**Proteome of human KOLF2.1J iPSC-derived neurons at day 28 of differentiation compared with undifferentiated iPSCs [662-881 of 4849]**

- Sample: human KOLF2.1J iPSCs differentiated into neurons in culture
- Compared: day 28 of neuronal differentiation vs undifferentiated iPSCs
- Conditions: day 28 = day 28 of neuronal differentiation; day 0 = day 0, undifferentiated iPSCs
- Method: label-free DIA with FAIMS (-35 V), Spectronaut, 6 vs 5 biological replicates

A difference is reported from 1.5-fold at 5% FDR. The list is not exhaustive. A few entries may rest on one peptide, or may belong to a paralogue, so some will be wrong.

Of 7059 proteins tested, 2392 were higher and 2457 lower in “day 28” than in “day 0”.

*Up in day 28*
- LRFN1 (Leucine-rich repeat and fibronectin type III domain-containing protein 1) [Q9P244]	29-fold, 6/6 agree
- SYT1 (Synaptotagmin-1) [P21579]	29-fold, 6/6 agree
- NTRK2 (BDNF/NT-3 growth factors receptor) [Q16620]	29-fold, 6/6 agree
- RIPOR1 (Rho family-interacting cell polarization regulator 1) [Q6ZS17]	29-fold, 6/6 agree
- CD200 (OX-2 membrane glycoprotein) [P41217]	28-fold, 6/6 agree
- GRM7 (Metabotropic glutamate receptor 7) [Q14831]	28-fold, 6/6 agree
- TMEFF1 (Tomoregulin-1) [Q8IYR6]	28-fold, 6/6 agree
- GABBR1 (Gamma-aminobutyric acid type B receptor subunit 1) [Q9UBS5]	28-fold, 6/6 agree
- PDZRN3 (E3 ubiquitin-protein ligase PDZRN3) [Q9UPQ7]	28-fold, 6/6 agree
- TJAP1 (Tight junction-associated protein 1) [Q5JTD0]	27-fold, 6/6 agree
- ENO2 (Gamma-enolase) [P09104]	27-fold, 6/6 agree
- CASKIN1 (Caskin-1) [Q8WXD9]	27-fold, 6/6 agree
- DYNLT3 (Dynein light chain Tctex-type 3) [P51808]	27-fold, 6/6 agree
- KCNB2 (Potassium voltage-gated channel subfamily B member 2) [Q92953]	27-fold, 6/6 agree
- CPEB3 (Cytoplasmic polyadenylation element-binding protein 3) [Q8NE35]	27-fold, 6/6 agree
- RAB3A (Ras-related protein Rab-3A) [P20336]	26-fold, 6/6 agree
- PPP3CC (Serine/threonine-protein phosphatase 2B catalytic subunit gamma isoform) [P48454]	26-fold, 6/6 agree
- TAF7 (Transcription initiation factor TFIID subunit 7) [Q15545]	26-fold, 4/4 agree
- NIPSNAP3A (Protein NipSnap homolog 3A) [Q9UFN0]	26-fold, 6/6 agree
- MDGA1 (MAM domain-containing glycosylphosphatidylinositol anchor protein 1) [Q8NFP4]	24-fold, 6/6 agree
- PDE4B (3',5'-cyclic-AMP phosphodiesterase 4B) [Q07343]	24-fold, 6/6 agree
- AKR1C1 (Aldo-keto reductase family 1 member C1) [Q04828]	24-fold, 6/6 agree
- ELAVL2 (ELAV-like protein 2) [Q12926]	24-fold, 6/6 agree
- GSDME (Gasdermin-E) [O60443]	24-fold, 6/6 agree
- GDI1 (Rab GDP dissociation inhibitor alpha) [P31150]	24-fold, 6/6 agree
- AGAP2 (Arf-GAP with GTPase, ANK repeat and PH domain-containing protein 2) [Q99490]	23-fold, 6/6 agree
- CRMP1 (Dihydropyrimidinase-related protein 1) [Q14194]	23-fold, 6/6 agree
- NRG1 (Pro-neuregulin-1, membrane-bound isoform) [A0A494C043]	23-fold, 6/6 agree
- MAP1B (Microtubule-associated protein 1B) [P46821]	23-fold, 6/6 agree
- ADGRL3 (Adhesion G protein-coupled receptor L3) [E7EMR3]	22-fold, 6/6 agree
- GRM2 (Metabotropic glutamate receptor 2) [Q14416]	22-fold, 6/6 agree
- MAP3K12 (Mitogen-activated protein kinase kinase kinase 12) [Q12852]	22-fold, 6/6 agree
- RAPH1 (Ras-associated and pleckstrin homology domains-containing protein 1) [Q70E73]	22-fold, 6/6 agree
- EPB41L3 (Band 4.1-like protein 3) [Q9Y2J2]	22-fold, 6/6 agree
- SIRT2 (NAD-dependent protein deacetylase sirtuin-2) [Q8IXJ6]	22-fold, 6/6 agree
- YWHAG (14-3-3 protein gamma) [P61981]	22-fold, 6/6 agree
- FBLL1 (RNA 2'-O-methyltransferase FBLL1) [A6NHQ2]	21-fold, 6/6 agree
- TUBAL3 (Tubulin alpha chain-like 3) [A6NHL2]	21-fold, 6/6 agree
- TRIM2 (Tripartite motif-containing protein 2) [Q9C040]	21-fold, 6/6 agree
- NRXN1 (Neurexin-1) [Q9ULB1]	21-fold, 6/6 agree
- SYN1 (Synapsin-1) [P17600]	21-fold, 6/6 agree
- SLC8A2 (Sodium/calcium exchanger 2) [Q9UPR5]	20-fold, 6/6 agree
- MACROH2A2 (Core histone macro-H2A.2) [Q9P0M6]	20-fold, 6/6 agree
- ARHGAP27 (Rho GTPase-activating protein 27) [Q6ZUM4]	20-fold, 4/4 agree
- RIMS3 (Regulating synaptic membrane exocytosis protein 3) [Q9UJD0]	20-fold, 6/6 agree
- GFOD1 (Glucose-fructose oxidoreductase domain-containing protein 1) [Q9NXC2]	20-fold, 5/5 agree
- CNTNAP1 (Contactin-associated protein 1) [P78357]	20-fold, 6/6 agree
- PLXNA1 (Plexin-A1) [Q9UIW2]	20-fold, 6/6 agree
- AMN1 (Protein AMN1 homolog) [Q8IY45]	19-fold, 6/6 agree
- CADM2 (Cell adhesion molecule 2) [Q8N3J6]	19-fold, 6/6 agree
- CLCN6 (H(+)/Cl(-) exchange transporter 6) [P51797]	19-fold, 6/6 agree
- TUBB2A (Tubulin beta-2A chain) [Q13885]	19-fold, 6/6 agree
- GPD1L (Glycerol-3-phosphate dehydrogenase 1-like protein) [Q8N335]	19-fold, 6/6 agree
- HELZ2 (3'-5' exoribonuclease HELZ2) [Q9BYK8]	19-fold, 3/3 agree
- MVB12B (Multivesicular body subunit 12B) [Q9H7P6]	19-fold, 6/6 agree
- HPCA (Neuron-specific calcium-binding protein hippocalcin) [P84074]	19-fold, 6/6 agree
- SNX30 (Sorting nexin-30) [Q5VWJ9]	19-fold, 6/6 agree
- GNAO1 (Guanine nucleotide-binding protein G(o) subunit alpha) [P09471]	19-fold, 6/6 agree
- SYT11 (Synaptotagmin-11) [Q9BT88]	19-fold, 6/6 agree
- GSTM3 (Glutathione S-transferase Mu 3) [P21266]	19-fold, 6/6 agree
- PCBP3 (Poly(rC)-binding protein 3) [P57721]	19-fold, 6/6 agree
- CADM3 (Cell adhesion molecule 3) [Q8N126]	19-fold, 6/6 agree
- CLIP3 (CAP-Gly domain-containing linker protein 3) [Q96DZ5]	19-fold, 6/6 agree
- KIF21B (Kinesin-like protein KIF21B) [O75037]	19-fold, 6/6 agree
- CRTAC1 (Cartilage acidic protein 1) [Q9NQ79]	19-fold, 6/6 agree
- STX12 (Syntaxin-12) [Q86Y82]	18-fold, 6/6 agree
- RAB33A (Ras-related protein Rab-33A) [Q14088]	18-fold, 6/6 agree
- EPHB1 (Ephrin type-B receptor 1) [P54762]	18-fold, 6/6 agree
- CLIP2 (CAP-Gly domain-containing linker protein 2) [Q9UDT6]	18-fold, 6/6 agree
- PAK5 (Serine/threonine-protein kinase PAK 5) [Q9P286]	18-fold, 6/6 agree
- ANO8 (Anoctamin-8) [Q9HCE9]	18-fold, 6/6 agree
- CCDC14 (Coiled-coil domain-containing protein 14) [Q49A88]	18-fold, 5/5 agree
- TBC1D19 (TBC1 domain family member 19) [Q8N5T2]	18-fold, 6/6 agree
- ITFG1 (T-cell immunomodulatory protein) [Q8TB96]	18-fold, 6/6 agree
- MTG1 (Mitochondrial ribosome-associated GTPase 1) [Q9BT17]	18-fold, 6/6 agree
- ABCA3 (Phospholipid-transporting ATPase ABCA3) [Q99758]	17-fold, 6/6 agree
- PPM1E (Protein phosphatase 1E) [Q8WY54]	17-fold, 6/6 agree

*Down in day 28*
- NIFK (MKI67 FHA domain-interacting nucleolar phosphoprotein) [Q9BYG3]	8.4-fold, 5/5 agree
- TRIP13 (Pachytene checkpoint protein 2 homolog) [Q15645]	8.4-fold, 5/5 agree
- FAM83F (Protein FAM83F) [Q8NEG4]	8.4-fold, 2/2 agree
- RIPK2 (Receptor-interacting serine/threonine-protein kinase 2) [O43353]	8.3-fold, 2/2 agree
- DDX21 (Nucleolar RNA helicase 2) [Q9NR30]	8.3-fold, 6/6 agree
- GSE1 (Genetic suppressor element 1) [Q14687]	8.3-fold, 4/4 agree
- RPAP2 (Putative RNA polymerase II subunit B1 CTD phosphatase RPAP2) [Q8IXW5]	8.3-fold, 4/4 agree
- TOPBP1 (DNA topoisomerase 2-binding protein 1) [Q92547]	8.3-fold, 6/6 agree
- RRM2B (Ribonucleoside-diphosphate reductase subunit M2 B) [Q7LG56]	8.3-fold, 2/2 agree
- RPA2 (Replication protein A 32 kDa subunit) [P15927]	8.2-fold, 6/6 agree
- MGAT1 (Alpha-1,3-mannosyl-glycoprotein 2-beta-N-acetylglucosaminyltransferase) [P26572]	8.2-fold, 5/5 agree
- EZR (Ezrin) [P15311]	8.1-fold, 6/6 agree
- TUBA1C [A0A1W2PQM2]	8.1-fold, 6/6 agree
- DHX37 (Probable ATP-dependent RNA helicase DHX37) [Q8IY37]	8-fold, 6/6 agree
- GPC4 (Glypican-4) [O75487]	8-fold, 6/6 agree
- KIF22 (Kinesin-like protein KIF22) [Q14807]	8-fold, 6/6 agree
- DHFR (Dihydrofolate reductase) [P00374]	7.9-fold, 4/4 agree
- DLGAP5 (Disks large-associated protein 5) [Q15398]	7.9-fold, 2/2 agree
- DCAF13 (DDB1- and CUL4-associated factor 13) [Q9NV06]	7.9-fold, 6/6 agree
- ZC3HAV1 (Zinc finger CCCH-type antiviral protein 1) [Q7Z2W4]	7.8-fold, 6/6 agree
- NVL (Nuclear valosin-containing protein-like) [O15381]	7.8-fold, 6/6 agree
- SCAF11 (Protein SCAF11) [Q99590]	7.8-fold, 6/6 agree
- RSAD1 (Radical S-adenosyl methionine domain-containing protein 1, mitochondrial) [Q9HA92]	7.8-fold, 3/3 agree
- UTP14A (U3 small nucleolar RNA-associated protein 14 homolog A) [Q9BVJ6]	7.8-fold, 6/6 agree
- SPINDOC (Spindlin interactor and repressor of chromatin-binding protein) [Q9BUA3]	7.8-fold, 5/5 agree
- NOPCHAP1 (NOP protein chaperone 1) [Q8N5I9]	7.8-fold, 6/6 agree
- JADE1 (Protein Jade-1) [Q6IE81]	7.7-fold, 2/2 agree
- PLIN3 (Perilipin-3) [O60664]	7.7-fold, 6/6 agree
- NHSL3 (NHS-like protein 3) [Q9P206]	7.7-fold, 3/3 agree
- CEP43 (Centrosomal protein 43) [O95684]	7.7-fold, 4/4 agree
- GTF2H1 (General transcription factor IIH subunit 1) [P32780]	7.7-fold, 4/4 agree
- AASS (Alpha-aminoadipic semialdehyde synthase, mitochondrial) [Q9UDR5]	7.6-fold, 6/6 agree
- RIOK2 (Serine/threonine-protein kinase RIO2) [Q9BVS4]	7.6-fold, 4/4 agree
- MZT2A (Mitotic-spindle organizing protein 2A) [Q6P582]	7.5-fold, 6/6 agree
- CBX2 (Chromobox protein homolog 2) [Q14781]	7.5-fold, 6/6 agree
- GALM (Galactose mutarotase) [Q96C23]	7.5-fold, 3/3 agree
- TGS1 (Trimethylguanosine synthase) [Q96RS0]	7.4-fold, 3/3 agree
- LMCD1 (LIM and cysteine-rich domains protein 1) [Q9NZU5]	7.4-fold, 6/6 agree
- C1orf122 (Uncharacterized protein C1orf122) [Q6ZSJ8]	7.4-fold, 5/5 agree
- AGTRAP (Type-1 angiotensin II receptor-associated protein) [Q6RW13]	7.4-fold, 4/4 agree
- MDN1 (Midasin) [Q9NU22]	7.3-fold, 6/6 agree
- MSH2 (DNA mismatch repair protein Msh2) [P43246]	7.3-fold, 6/6 agree
- IDS (Iduronate 2-sulfatase) [P22304]	7.3-fold, 6/6 agree
- ATP6V0A2 (V-type proton ATPase 116 kDa subunit a 2) [Q9Y487]	7.2-fold, 4/4 agree
- RFC1 (Replication factor C subunit 1) [P35251]	7.2-fold, 6/6 agree
- KIF4A (Chromosome-associated kinesin KIF4A) [O95239]	7.2-fold, 6/6 agree
- PTPRZ1 (Receptor-type tyrosine-protein phosphatase zeta) [P23471]	7.2-fold, 4/4 agree
- ZNF622 (Cytoplasmic 60S subunit biogenesis factor ZNF622) [Q969S3]	7.2-fold, 4/4 agree
- CPSF3 (Cleavage and polyadenylation specificity factor subunit 3) [Q9UKF6]	7.1-fold, 6/6 agree
- BUB1 (Mitotic checkpoint serine/threonine-protein kinase BUB1) [O43683]	7.1-fold, 2/2 agree
- BEND3 (BEN domain-containing protein 3) [Q5T5X7]	7.1-fold, 5/5 agree
- CCS (Copper chaperone for superoxide dismutase) [O14618]	7-fold, 2/2 agree
- METTL16 (RNA N(6)-adenosine-methyltransferase METTL16) [Q86W50]	7-fold, 6/6 agree
- UBAP2 (Ubiquitin-associated protein 2) [Q5T6F2]	7-fold, 6/6 agree
- MYSM1 (Deubiquitinase MYSM1) [Q5VVJ2]	7-fold, 2/2 agree
- MSTO1 (Protein misato homolog 1) [Q9BUK6]	7-fold, 2/2 agree
- NOC4L (Nucleolar complex protein 4 homolog) [Q9BVI4]	7-fold, 6/6 agree
- COA4 (Cytochrome c oxidase assembly factor 4 homolog, mitochondrial) [Q9NYJ1]	7-fold, 3/3 agree
- TIMMDC1 (Complex I assembly factor TIMMDC1, mitochondrial) [Q9NPL8]	6.9-fold, 5/5 agree
- LUZP1 (Leucine zipper protein 1) [Q86V48]	6.9-fold, 6/6 agree
- HPS5 (BLOC-2 complex member HPS5) [Q9UPZ3]	6.9-fold, 4/4 agree
- NOC3L (Nucleolar complex protein 3 homolog) [Q8WTT2]	6.9-fold, 6/6 agree
- CARMIL1 (F-actin-uncapping protein LRRC16A) [Q5VZK9]	6.9-fold, 6/6 agree
- CPZ (Carboxypeptidase Z) [Q66K79]	6.9-fold, 4/4 agree
- DSN1 (Kinetochore-associated protein DSN1 homolog) [Q9H410]	6.9-fold, 2/2 agree
- POLD2 (DNA polymerase delta subunit 2) [P49005]	6.9-fold, 4/4 agree
- MRPL55 (Large ribosomal subunit protein mL55) [Q7Z7F7]	6.8-fold, 3/3 agree
- INPPL1 (Phosphatidylinositol 3,4,5-trisphosphate 5-phosphatase 2) [O15357]	6.8-fold, 6/6 agree
- SMARCC1 (SWI/SNF complex subunit SMARCC1) [Q92922]	6.8-fold, 6/6 agree
- CDCA2 (Cell division cycle-associated protein 2) [Q69YH5]	6.7-fold, 4/4 agree
- PTGIS (Prostacyclin synthase) [Q16647]	6.7-fold, 6/6 agree
- LYRM1 (LYR motif-containing protein 1) [O43325]	6.7-fold, 4/4 agree
- LYAR (Cell growth-regulating nucleolar protein) [Q9NX58]	6.7-fold, 6/6 agree
- LTV1 (Protein LTV1 homolog) [Q96GA3]	6.7-fold, 2/2 agree
- UTP15 (U3 small nucleolar RNA-associated protein 15 homolog) [Q8TED0]	6.7-fold, 6/6 agree
- UTP6 (U3 small nucleolar RNA-associated protein 6 homolog) [Q9NYH9]	6.7-fold, 6/6 agree

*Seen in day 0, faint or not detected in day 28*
- CTDSP2 (Carboxy-terminal domain RNA polymerase II polypeptide A small phosphatase 2) [O14595]	5/5 replicates
- UQCRH (Cytochrome b-c1 complex subunit 6, mitochondrial) [P07919]	5/5 replicates
- AMD1 (S-adenosylmethionine decarboxylase proenzyme) [P17707]	5/5 replicates
- CDC25A (M-phase inducer phosphatase 1) [P30304]	5/5 replicates
- ING2 (Inhibitor of growth protein 2) [Q9H160]	5/5 replicates
- TPST2 (Protein-tyrosine sulfotransferase 2) [O60704]	5/5 replicates
- MCPH1 (Microcephalin) [Q8NEM0]	5/5 replicates
- GLI2 (Zinc finger protein GLI2) [P10070]	5/5 replicates
- NUFIP1 (FMR1-interacting protein NUFIP1) [Q9UHK0]	5/5 replicates
- ALG6 (Dolichyl pyrophosphate Man9GlcNAc2 alpha-1,3-glucosyltransferase) [Q9Y672]	5/5 replicates
- PDE3B (cGMP-inhibited 3',5'-cyclic phosphodiesterase 3B) [Q13370]	5/5 replicates
- MND1 (Meiotic nuclear division protein 1 homolog) [Q9BWT6]	5/5 replicates
- POP5 (Ribonuclease P/MRP protein subunit POP5) [Q969H6]	5/5 replicates
- PLSCR1 (Phospholipid scramblase 1) [O15162]	5/5 replicates
- SAV1 (Protein salvador homolog 1) [Q9H4B6]	5/5 replicates
- B3GNT7 (UDP-GlcNAc:betaGal beta-1,3-N-acetylglucosaminyltransferase 7) [Q8NFL0]	5/5 replicates
- UCK1 (Uridine-cytidine kinase 1) [Q9HA47]	5/5 replicates
- PUS3 (tRNA pseudouridine(38/39) synthase) [Q9BZE2]	5/5 replicates
- CCNB2 (G2/mitotic-specific cyclin-B2) [O95067]	5/5 replicates
- WEE1 (Wee1-like protein kinase) [P30291]	5/5 replicates
- YAP1 (Transcriptional coactivator YAP1) [P46937]	5/5 replicates
- SIPA1L1 (Signal-induced proliferation-associated 1-like protein 1) [O43166]	5/5 replicates
- SOX13 (Transcription factor SOX-13) [Q9UN79]	5/5 replicates
- AXL (Tyrosine-protein kinase receptor UFO) [P30530]	5/5 replicates
- CHAF1B (Chromatin assembly factor 1 subunit B) [Q13112]	5/5 replicates
- MFAP2 (Microfibrillar-associated protein 2) [P55001]	5/5 replicates
- RAB27A (Ras-related protein Rab-27A) [P51159]	5/5 replicates
- DUSP23 (Dual specificity protein phosphatase 23) [Q9BVJ7]	5/5 replicates
- CA14 (Carbonic anhydrase 14) [Q9ULX7]	5/5 replicates
- FIRRM (FIGNL1-interacting regulator of recombination and mitosis) [Q9NSG2]	5/5 replicates
- MITD1 (MIT domain-containing protein 1) [Q8WV92]	5/5 replicates
- TMT1B (Thiol S-methyltransferase TMT1B) [Q6UX53]	5/5 replicates
- MCM10 (Protein MCM10 homolog) [Q7L590]	5/5 replicates
- CLSPN (Claspin) [Q9HAW4]	5/5 replicates
- SCNN1A (Epithelial sodium channel subunit alpha) [P37088]	4/5 replicates
- XRCC3 (DNA repair protein XRCC3) [O43542]	5/5 replicates
- SGO2 (Shugoshin 2) [Q562F6]	5/5 replicates
- NSMCE3 (Non-structural maintenance of chromosomes element 3 homolog) [Q96MG7]	5/5 replicates
- CEP78 (Centrosomal protein of 78 kDa) [Q5JTW2]	5/5 replicates
- NPHP3 (Nephrocystin-3) [Q7Z494]	5/5 replicates
- MEX3C (RNA-binding E3 ubiquitin-protein ligase MEX3C) [Q5U5Q3]	5/5 replicates
- FOXJ3 (Forkhead box protein J3) [Q9UPW0]	5/5 replicates
- ING5/ING4 (Inhibitor of growth protein 5) [Q8WYH8]	5/5 replicates
- XYLT2 (Xylosyltransferase 2) [Q9H1B5]	5/5 replicates
- TFPI2 (Tissue factor pathway inhibitor 2) [P48307]	5/5 replicates
- RREB1 (Ras-responsive element-binding protein 1) [Q92766]	5/5 replicates
- RIN1 (Ras and Rab interactor 1) [Q13671]	5/5 replicates
- SRF (Serum response factor) [P11831]	5/5 replicates
- WRAP73 (WD repeat-containing protein WRAP73) [Q9P2S5]	5/5 replicates
- OFD1 (Centriole and centriolar satellite protein OFD1) [O75665]	5/5 replicates
- TAPBP (Tapasin) [O15533]	5/5 replicates
- RAD54B (DNA repair and recombination protein RAD54B) [Q9Y620]	5/5 replicates
- LCP1 (Plastin-2) [P13796]	5/5 replicates
- AMER1 (APC membrane recruitment protein 1) [Q5JTC6]	5/5 replicates
- MAZ (Myc-associated zinc finger protein) [P56270]	5/5 replicates
- RFX7 (DNA-binding protein RFX7) [Q2KHR2]	5/5 replicates
- TPRN (Taperin) [Q4KMQ1]	5/5 replicates
- STYX (Serine/threonine/tyrosine-interacting protein) [Q8WUJ0]	5/5 replicates
- CCDC88B (Coiled-coil domain-containing protein 88B) [A6NC98]	5/5 replicates
- ATP2A3 (Sarcoplasmic/endoplasmic reticulum calcium ATPase 3) [Q93084]	5/5 replicates
- TRIM11 (E3 ubiquitin-protein ligase TRIM11) [Q96F44]	5/5 replicates
- SUV39H1 (Histone-lysine N-methyltransferase SUV39H1) [O43463]	5/5 replicates
- IDO1 (Indoleamine 2,3-dioxygenase 1) [P14902]	5/5 replicates
- BCL9 (B-cell CLL/lymphoma 9 protein) [O00512]	5/5 replicates
- XKR8 (XK-related protein 8) [Q9H6D3]	5/5 replicates
- CDC20 (Cell division cycle protein 20 homolog) [Q12834]	5/5 replicates
- FADD (FAS-associated death domain protein) [Q13158]	5/5 replicates